== Mouse right ventricle proteome after chronic hypoxia compared with normoxic chow-fed controls (1 to 191 of 383) ==

Adult mice were kept at 10% oxygen for two weeks and compared with mice on standard chow in room air, and the whole right ventricle was analysed. Chronic hypoxia constricts the pulmonary arteries and raises pressure in the pulmonary circulation, which loads the right ventricle and can make it hypertrophy. Here hypoxia alone serves as one of the control conditions for a three-hit model of heart failure with preserved ejection fraction.

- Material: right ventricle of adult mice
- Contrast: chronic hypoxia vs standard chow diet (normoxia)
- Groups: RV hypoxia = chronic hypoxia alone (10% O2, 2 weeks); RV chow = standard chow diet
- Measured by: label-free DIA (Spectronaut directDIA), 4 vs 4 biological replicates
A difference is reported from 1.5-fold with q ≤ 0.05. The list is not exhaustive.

Of 4929 proteins tested, 261 were higher and 122 lower in “RV hypoxia” than in “RV chow”.

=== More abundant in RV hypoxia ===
- Pkia (cAMP-dependent protein kinase inhibitor alpha) [P63248]: 8.1-fold, 4/4 agree
- Pcp4l1 (Purkinje cell protein 4-like protein 1) [Q6W8Q3]: 4.8-fold, 4/4 agree
- Pyurf (Protein preY, mitochondrial) [Q9D1C3]: 4.6-fold, 4/4 agree
- Postn (Periostin) [Q62009]: 4.4-fold, 4/4 agree
- Comp (Cartilage oligomeric matrix protein) [Q9R0G6]: 4.2-fold, 4/4 agree
- Snca (Alpha-synuclein) [O55042]: 3.7-fold, 4/4 agree
- Jpt1 (Jupiter microtubule associated homolog 1) [P97825]: 3.7-fold, 4/4 agree
- Pym1 (Partner of Y14 and mago) [Q8CHP5]: 3.7-fold, 4/4 agree
- Sarnp (SAP domain-containing ribonucleoprotein) [Q9D1J3]: 3.5-fold, 4/4 agree
- Sec61g (Protein transport protein Sec61 subunit gamma) [P60060]: 3.5-fold, 4/4 agree
- Ebp (3-beta-hydroxysteroid-Delta(8),Delta(7)-isomerase) [P70245]: 3.5-fold, 4/4 agree
- Smim20 (Small integral membrane protein 20) [D3Z7Q2]: 3.5-fold, 4/4 agree
- Ankrd1 (Ankyrin repeat domain-containing protein 1) [Q9CR42]: 3.5-fold, 4/4 agree
- Nucb2 (Nucleobindin-2) [P81117]: 3.4-fold, 4/4 agree
- Stbd1 (Starch-binding domain-containing protein 1) [Q8C7E7]: 3.4-fold, 4/4 agree
- Pcnp (PEST proteolytic signal-containing nuclear protein) [Q6P8I4]: 3.3-fold, 4/4 agree
- Trp53i11 (Tumor protein p53-inducible protein 11) [Q4QQM4]: 3.2-fold, 4/4 agree
- Smpx (Small muscular protein) [Q9DC77]: 3.2-fold, 4/4 agree
- Tmsb10 (Thymosin beta-10) [Q6ZWY8]: 3.1-fold, 4/4 agree
- Hmgn2 (Non-histone chromosomal protein HMG-17) [P09602]: 3.1-fold, 4/4 agree
- Jpt2 (Jupiter microtubule associated homolog 2) [Q6PGH2]: 3.1-fold, 4/4 agree
- Cox4i2 (Cytochrome c oxidase subunit 4 isoform 2, mitochondrial) [Q91W29]: 3.1-fold, 4/4 agree
- Cdv3 (Protein CDV3) [Q4VAA2]: 3.1-fold, 4/4 agree
- Mt2 (Metallothionein-2) [P02798]: 2.9-fold, 4/4 agree
- Hmga1 (High mobility group protein HMG-I/HMG-Y) [P17095]: 2.9-fold, 4/4 agree
- Poldip3 (Polymerase delta-interacting protein 3) [Q8BG81]: 2.9-fold, 4/4 agree
- Dbn1 (Drebrin) [Q9QXS6]: 2.8-fold, 4/4 agree
- Vamp3 (Vesicle-associated membrane protein 3) [P63024]: 2.7-fold, 4/4 agree
- Ensa (Alpha-endosulfine) [P60840]: 2.7-fold, 4/4 agree
- Lgals3 (Galectin-3) [P16110]: 2.7-fold, 4/4 agree
- Fkbp15 (FK506-binding protein 15) [Q6P9Q6]: 2.7-fold, 4/4 agree
- Smap (Small acidic protein) [Q9R0P4]: 2.7-fold, 4/4 agree
- Myct1 (Myc target protein 1) [Q8R411]: 2.6-fold, 4/4 agree
- Col14a1 (Collagen alpha-1(XIV) chain) [Q80X19]: 2.6-fold, 4/4 agree
- Lsp1 (Lymphocyte-specific protein 1) [P19973]: 2.6-fold, 4/4 agree
- Hcls1 (Hematopoietic lineage cell-specific protein) [P49710]: 2.6-fold, 4/4 agree
- Lypd8l (EP1) [Q6YI28]: 2.6-fold, 4/4 agree
- Bccip (BRCA2 and CDKN1A-interacting protein) [Q9CWI3]: 2.5-fold, 4/4 agree
- Kct2 (Keratinocyte-associated transmembrane protein 2) [Q8K201]: 2.5-fold, 4/4 agree
- Pkig (cAMP-dependent protein kinase inhibitor gamma) [O70139]: 2.5-fold, 4/4 agree
- Fen1 (Flap endonuclease 1) [P39749]: 2.5-fold, 4/4 agree
- Fmod (Fibromodulin) [P50608]: 2.5-fold, 4/4 agree
- Hmgb2 (High mobility group protein B2) [P30681]: 2.4-fold, 4/4 agree
- Lxn (Latexin) [P70202]: 2.4-fold, 4/4 agree
- Sparc (SPARC) [P07214]: 2.4-fold, 4/4 agree
- Mup20 (Major urinary protein 20) [Q5FW60]: 2.3-fold, 4/4 agree
- Pycr2 (Pyrroline-5-carboxylate reductase 2) [Q922Q4]: 2.3-fold, 4/4 agree
- Isg15 (Ubiquitin-like protein ISG15) [Q64339]: 2.3-fold, 4/4 agree
- Arsa (Arylsulfatase A) [P50428]: 2.3-fold, 4/4 agree
- Trim47 (E3 ubiquitin-protein ligase TRIM47) [Q8C0E3]: 2.3-fold, 4/4 agree
- Crip1 (Cysteine-rich protein 1) [P63254]: 2.3-fold, 4/4 agree
- Ppic (Peptidyl-prolyl cis-trans isomerase C) [P30412]: 2.2-fold, 4/4 agree
- Yif1b (Protein YIF1B) [Q9CX30]: 2.2-fold, 4/4 agree
- Mgp (Matrix Gla protein) [P19788]: 2.2-fold, 4/4 agree
- Fbln2 (Fibulin-2) [P37889]: 2.2-fold, 4/4 agree
- Mthfd1l (Monofunctional C1-tetrahydrofolate synthase, mitochondrial) [Q3V3R1]: 2.2-fold, 4/4 agree
- Rdh11 (Retinol dehydrogenase 11) [Q9QYF1]: 2.2-fold, 4/4 agree
- Polr2m (Polymerase (RNA) II (DNA directed) polypeptide M) [A0A3B2WBC6]: 2.2-fold, 4/4 agree
- Ncbp2as2 (Ncbp2 antisense 2 (head to head)) [A0A0J9YTR2]: 2.2-fold, 4/4 agree
- Vcan (Versican core protein) [Q62059]: 2.2-fold, 4/4 agree
- Pdlim3 (PDZ and LIM domain protein 3) [O70209]: 2.2-fold, 4/4 agree
- Filip1l (Filamin A-interacting protein 1-like) [Q6P6L0]: 2.1-fold, 4/4 agree
- Mxra7 (Matrix-remodeling-associated protein 7) [Q9CZH7]: 2.1-fold, 4/4 agree
- Rbm3 (RNA-binding protein 3) [O89086]: 2.1-fold, 4/4 agree
- Dab2 (Disabled homolog 2) [P98078]: 2.1-fold, 4/4 agree
- H1-1 (Histone H1.1) [P43275]: 2.1-fold, 4/4 agree
- Ctdp1 (RNA polymerase II subunit A C-terminal domain phosphatase) [Q7TSG2]: 2-fold, 4/4 agree
- Stmn1 (Stathmin) [P54227]: 2-fold, 4/4 agree
- Myl1 (Myosin light chain 1/3, skeletal muscle isoform) [P05977]: 2-fold, 4/4 agree
- Sulf2 (Extracellular sulfatase Sulf-2) [Q8CFG0]: 2-fold, 4/4 agree
- Psmb8 (Proteasome subunit beta type-8) [P28063]: 2-fold, 4/4 agree
- S100a11 (Protein S100-A11) [P50543]: 2-fold, 4/4 agree
- H3c2 (Histone H3.2) [P84228]: 2-fold, 4/4 agree
- Syvn1 (E3 ubiquitin-protein ligase synoviolin) [Q9DBY1]: 2-fold, 3/3 agree
- Cd44 (CD44 antigen) [P15379]: 2-fold, 4/4 agree
- Nudcd2 (NudC domain containing 2) [E0CYQ2]: 2-fold, 4/4 agree
- Mif (Macrophage migration inhibitory factor) [P34884]: 2-fold, 4/4 agree
- Arid1a (AT-rich interactive domain-containing protein 1A) [A2BH40]: 2-fold, 4/4 agree
- Uqcc3 (Ubiquinol-cytochrome-c reductase complex assembly factor 3) [Q8K2T4]: 2-fold, 4/4 agree
- Numb (Protein numb homolog) [Q9QZS3]: 2-fold, 4/4 agree
- Pfkp (ATP-dependent 6-phosphofructokinase, platelet type) [Q9WUA3]: 1.9-fold, 4/4 agree
- Gpx7 (Glutathione peroxidase 7) [Q99LJ6]: 1.9-fold, 4/4 agree
- Kctd12b (Potassium channel tetramerisation domain containing 12b) [Q8C7J6]: 1.9-fold, 4/4 agree
- Eef1a1 (Elongation factor 1-alpha 1) [P10126]: 1.9-fold, 4/4 agree
- Q9CWU4 (UPF0690 protein C1orf52 homolog): 1.9-fold, 4/4 agree
- Sumf1 (Formylglycine-generating enzyme) [Q8R0F3]: 1.9-fold, 4/4 agree
- Nes (Nestin) [Q6P5H2]: 1.9-fold, 4/4 agree

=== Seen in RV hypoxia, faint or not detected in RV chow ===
- Fcer1g (High affinity immunoglobulin epsilon receptor subunit gamma) [P20491]: 4/4 replicates
- Casp3 (Caspase-3) [P70677]: 4/4 replicates
- Prpf3 (U4/U6 small nuclear ribonucleoprotein Prp3) [Q922U1]: 4/4 replicates
- Sfrp1 (Secreted frizzled-related protein 1) [Q8C4U3]: 4/4 replicates
- Wipf1 (WAS/WASL-interacting protein family member 1) [Q8K1I7]: 4/4 replicates
- Sec14l2 (SEC14-like protein 2) [Q99J08]: 4/4 replicates
- Mustn1 (Musculoskeletal embryonic nuclear protein 1) [Q99JI1]: 4/4 replicates
- Phf11 (PHD finger protein 11) [A6H5X4]: 4/4 replicates
- Ifi203 (Interferon activated gene 203) [A0A0R4J0H6]: 4/4 replicates
- Myo1e (Unconventional myosin-Ie) [E9Q634]: 4/4 replicates
- Tnc (Tenascin) [Q80YX1]: 4/4 replicates
- Mcm2 (DNA replication licensing factor MCM2) [P97310]: 4/4 replicates
- Gtpbp8 (GTP-binding protein 8) [Q9CY28]: 4/4 replicates
- Pex26 (Peroxisome assembly protein 26) [Q8BGI5]: 4/4 replicates
- Samd9l (Sterile alpha motif domain-containing protein 9-like) [Q69Z37]: 4/4 replicates
- Siglec1 (Sialoadhesin) [Q62230]: 4/4 replicates

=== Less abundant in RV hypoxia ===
- Hp (Haptoglobin) [Q61646]: 8.7-fold, 2/2 agree
- Atp2a1 (Sarcoplasmic/endoplasmic reticulum calcium ATPase 1) [Q8R429]: 4.5-fold, 4/4 agree
- S100a9 (Protein S100-A9) [P31725]: 3.2-fold, 4/4 agree
- Coq10b (Coenzyme Q-binding protein COQ10 homolog B, mitochondrial) [Q3THF9]: 3.2-fold, 2/2 agree
- Pcsk1n (ProSAAS) [Q9QXV0]: 3.1-fold, 4/4 agree
- Abhd5 (1-acylglycerol-3-phosphate O-acyltransferase ABHD5) [Q9DBL9]: 2.9-fold, 4/4 agree
- Chil3 (Chitinase-like protein 3) [O35744]: 2.5-fold, 4/4 agree
- Fastk (Fas-activated serine/threonine kinase) [Q9JIX9]: 2.5-fold, 4/4 agree
- Sdhd (Succinate dehydrogenase [ubiquinone] cytochrome b small subunit, mitochondrial) [Q9CXV1]: 2.4-fold, 4/4 agree
- Atp5f1e (ATP synthase F(1) complex subunit epsilon, mitochondrial) [P56382]: 2.3-fold, 4/4 agree
- Sema4b (Semaphorin-4B) [Q62179]: 2.3-fold, 4/4 agree
- Dtx3 (Probable E3 ubiquitin-protein ligase DTX3) [Q80V91]: 2.2-fold, 3/3 agree
- Ppp2r3d (MCG8010, isoform CRA_c) [A0A087WQA6]: 2.1-fold, 4/4 agree
- Ech1 (Delta(3,5)-Delta(2,4)-dienoyl-CoA isomerase, mitochondrial) [O35459]: 2.1-fold, 4/4 agree
- Plin5 (Perilipin-5) [Q8BVZ1]: 2.1-fold, 4/4 agree
- Plin2 (Perilipin-2) [P43883]: 2.1-fold, 4/4 agree
- Atp5mf (ATP synthase F(0) complex subunit f, mitochondrial) [P56135]: 2.1-fold, 4/4 agree
- Art4 (Ecto-ADP-ribosyltransferase 4) [Q9CRA0]: 2-fold, 4/4 agree
- Nefm (Neurofilament medium polypeptide) [P08553]: 2-fold, 4/4 agree
- Coq10a (Coenzyme Q10A) [A0A1W2P7G5]: 2-fold, 4/4 agree
- Mpc1 (Mitochondrial pyruvate carrier 1) [P63030]: 2-fold, 4/4 agree
- Cd200 (OX-2 membrane glycoprotein) [O54901]: 2-fold, 4/4 agree
- Alpl (Alkaline phosphatase, tissue-nonspecific isozyme) [P09242]: 1.9-fold, 4/4 agree
- Tmod4 (Tropomodulin-4) [Q9JLH8]: 1.9-fold, 4/4 agree
- Aqp1 (Aquaporin-1) [Q02013]: 1.9-fold, 4/4 agree
- Ndufb3 (NADH dehydrogenase [ubiquinone] 1 beta subcomplex subunit 3) [Q9CQZ6]: 1.9-fold, 4/4 agree
- Tmem201 (Transmembrane protein 201) [A2A8U2]: 1.9-fold, 4/4 agree
- Ubxn8 (UBX domain-containing protein 8) [Q9QZ49]: 1.9-fold, 4/4 agree
- Cyp51a1 (Lanosterol 14-alpha demethylase) [Q8K0C4]: 1.9-fold, 4/4 agree
- Arl8a (ADP-ribosylation factor-like protein 8A) [Q8VEH3]: 1.9-fold, 4/4 agree
- Atp5mk (ATP synthase F(0) complex subunit k, mitochondrial) [Q78IK2]: 1.9-fold, 4/4 agree
- Cox6b2 (Cytochrome c oxidase subunit 6B2) [Q80ZN9]: 1.9-fold, 4/4 agree
- Idi1 (Isopentenyl-diphosphate Delta-isomerase 1) [P58044]: 1.9-fold, 3/3 agree
- Pnpla2 (Patatin-like phospholipase domain-containing protein 2) [Q8BJ56]: 1.9-fold, 4/4 agree
- Tcea3 (Transcription elongation factor A protein 3) [P23881]: 1.8-fold, 4/4 agree
- Fis1 (Mitochondrial fission 1 protein) [Q9CQ92]: 1.8-fold, 4/4 agree
- Lrg1 (Leucine-rich HEV glycoprotein) [Q91XL1]: 1.8-fold, 4/4 agree
- Tmem143 (Transmembrane protein 143) [Q8VD26]: 1.8-fold, 4/4 agree
- Abcb11 (Bile salt export pump) [Q9QY30]: 1.8-fold, 4/4 agree
- Asb10 (Ankyrin repeat and SOCS box protein 10) [Q91ZT7]: 1.8-fold, 4/4 agree
- Art3 (Ecto-ADP-ribosyltransferase 3) [Q8R2G4]: 1.8-fold, 4/4 agree
- Alox5 (Polyunsaturated fatty acid 5-lipoxygenase) [P48999]: 1.7-fold, 4/4 agree
- Cacna2d1 (Voltage-dependent calcium channel subunit alpha-2/delta-1) [O08532]: 1.7-fold, 4/4 agree
- Atp5f1c (ATP synthase subunit gamma) [A2AKU9]: 1.7-fold, 4/4 agree
- Pdk4 ([Pyruvate dehydrogenase (acetyl-transferring)] kinase isozyme 4, mitochondrial) [O70571]: 1.7-fold, 4/4 agree
- Emc9 (ER membrane protein complex subunit 9) [Q9DB76]: 1.7-fold, 4/4 agree
- Mtco2 (Cytochrome c oxidase subunit 2) [P00405]: 1.7-fold, 4/4 agree
- F12 (Coagulation factor XII) [Q80YC5]: 1.7-fold, 4/4 agree
- Ca14 (Carbonic anhydrase 14) [Q9WVT6]: 1.7-fold, 4/4 agree
- Hadha (Trifunctional enzyme subunit alpha, mitochondrial) [Q8BMS1]: 1.7-fold, 4/4 agree
- Ucp3 (Putative mitochondrial transporter UCP3) [P56501]: 1.7-fold, 4/4 agree
- Idh2 (Isocitrate dehydrogenase [NADP], mitochondrial) [P54071]: 1.7-fold, 4/4 agree
- Hadhb (Trifunctional enzyme subunit beta, mitochondrial) [Q99JY0]: 1.7-fold, 4/4 agree
- Hsd17b11 (Estradiol 17-beta-dehydrogenase 11) [Q9EQ06]: 1.7-fold, 4/4 agree
- Dtnbp1 (Dysbindin) [Q91WZ8]: 1.6-fold, 3/3 agree
- Rab24 (Ras-related protein Rab-24) [P35290]: 1.6-fold, 4/4 agree
- Rilp (Rab-interacting lysosomal protein) [Q5ND29]: 1.6-fold, 4/4 agree
- Pithd1 (PITH domain-containing protein 1) [Q8BWR2]: 1.6-fold, 4/4 agree
- Acox1 (Peroxisomal acyl-coenzyme A oxidase 1) [Q9R0H0]: 1.6-fold, 4/4 agree
- Aldh1l2 (Mitochondrial 10-formyltetrahydrofolate dehydrogenase) [Q8K009]: 1.6-fold, 4/4 agree
- Htra2 (Serine protease HTRA2, mitochondrial) [Q9JIY5]: 1.6-fold, 4/4 agree
- Cyb5b (Cytochrome b5 type B) [Q9CQX2]: 1.6-fold, 4/4 agree
- Flot1 (Flotillin-1) [O08917]: 1.6-fold, 4/4 agree
- Atp5mg (ATP synthase F(0) complex subunit g, mitochondrial) [Q9CPQ8]: 1.6-fold, 4/4 agree
- Cpt2 (Carnitine O-palmitoyltransferase 2, mitochondrial) [P52825]: 1.6-fold, 4/4 agree
- Cutc (Copper homeostasis protein cutC homolog) [Q9D8X1]: 1.6-fold, 4/4 agree
- Pecr (Peroxisomal trans-2-enoyl-CoA reductase) [Q99MZ7]: 1.6-fold, 3/3 agree
- Gpat3 (Glycerol-3-phosphate acyltransferase 3) [Q8C0N2]: 1.6-fold, 4/4 agree
- Tesc (Calcineurin B homologous protein 3) [Q9JKL5]: 1.6-fold, 4/4 agree
- Acot1 (Acyl-coenzyme A thioesterase 1) [O55137]: 1.6-fold, 4/4 agree
- Nadk2 (NAD kinase 2, mitochondrial) [Q8C5H8]: 1.6-fold, 4/4 agree
- Coq3 (Ubiquinone biosynthesis O-methyltransferase, mitochondrial) [Q8BMS4]: 1.6-fold, 4/4 agree
- Fem1al/Fem1aa (Protein fem-1 homolog A-like) [Q8C0T1]: 1.6-fold, 4/4 agree
- Vwa8 (von Willebrand factor A domain-containing protein 8) [Q8CC88]: 1.6-fold, 4/4 agree
- Fbp2 (Fructose-1,6-bisphosphatase isozyme 2) [P70695]: 1.6-fold, 4/4 agree
- Saraf (Store-operated calcium entry-associated regulatory factor) [Q8R3Q0]: 1.6-fold, 4/4 agree
- Aifm2 (Ferroptosis suppressor protein 1) [Q8BUE4]: 1.6-fold, 4/4 agree
- Lrrc39 (Leucine-rich repeat-containing protein 39) [Q8BGI7]: 1.6-fold, 4/4 agree
- Ccdc90b (Coiled-coil domain-containing protein 90B, mitochondrial) [Q8C3X2]: 1.6-fold, 4/4 agree
- Coq9 (Ubiquinone biosynthesis protein COQ9, mitochondrial) [Q8K1Z0]: 1.6-fold, 4/4 agree
- Echdc2 (Enoyl-CoA hydratase domain-containing protein 2, mitochondrial) [Q3TLP5]: 1.6-fold, 4/4 agree
- Sec31b (Protein transport protein Sec31B) [Q3TZ89]: 1.6-fold, 4/4 agree
- Dbt (Lipoamide acyltransferase component of branched-chain alpha-keto acid dehydrogenase complex, mitochondrial) [P53395]: 1.6-fold, 4/4 agree
- Vldlr (Very low-density lipoprotein receptor) [P98156]: 1.6-fold, 4/4 agree
- Acadm (Medium-chain specific acyl-CoA dehydrogenase, mitochondrial) [P45952]: 1.6-fold, 4/4 agree
- Crat (Carnitine O-acetyltransferase) [P47934]: 1.6-fold, 4/4 agree

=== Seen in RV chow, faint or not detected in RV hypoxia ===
- Camp (Cathelicidin antimicrobial peptide) [P51437]: 4/4 replicates
- Alg13 (UDP-N-acetylglucosamine transferase subunit ALG13) [Q9D8C3]: 4/4 replicates

The hypoxia-inducible cytochrome c oxidase isoform Cox4i2 rises, along with the cardiac stress protein Ankrd1 and the matrix proteins periostin, COMP and tenascin-C, which fits a pressure-loaded, remodelling right ventricle. Mitochondrial proteins such as ATP synthase and succinate dehydrogenase subunits, and the lipid-droplet proteins Plin2 and Plin5, tend to fall. Haptoglobin, S100a9, Chil3 and cathelicidin come from plasma and neutrophils, so their lower levels may partly reflect a different blood or leukocyte content of the tissue.